**Hordeum vulgare Transket_pyr domain-containing protein (A0A287H480)**

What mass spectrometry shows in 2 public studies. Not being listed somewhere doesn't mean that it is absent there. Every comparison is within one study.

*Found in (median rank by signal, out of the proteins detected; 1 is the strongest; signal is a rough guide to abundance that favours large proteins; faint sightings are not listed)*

• root	no. 580 of 1900 (1 study)
• root tip	no. 950 of 3900 (1 study)

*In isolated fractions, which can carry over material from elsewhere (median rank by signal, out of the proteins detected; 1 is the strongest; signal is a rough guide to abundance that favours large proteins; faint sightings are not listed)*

• root tip, chromosome-depleted fraction	no. 1100 of 4200 (1 study)